I79_011990 (Peptidyl-prolyl cis-trans isomerase), Cricetulus griseus

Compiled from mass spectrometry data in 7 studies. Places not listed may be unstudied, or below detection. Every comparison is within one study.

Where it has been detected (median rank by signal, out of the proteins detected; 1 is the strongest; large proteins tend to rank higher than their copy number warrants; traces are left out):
- CHO-K1 cells	rank 640 of 3000 (5 studies, 300 to 920)
- CHO-K1GS cells	rank 2400 of 4700 (1 study)

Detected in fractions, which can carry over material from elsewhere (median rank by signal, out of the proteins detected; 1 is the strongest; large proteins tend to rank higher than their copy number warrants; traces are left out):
- CHO cells, culture medium	rank 350 of 1400 (1 study)
- CHO cells, subcellular fractions pooled	rank 1000 of 4600 (1 study)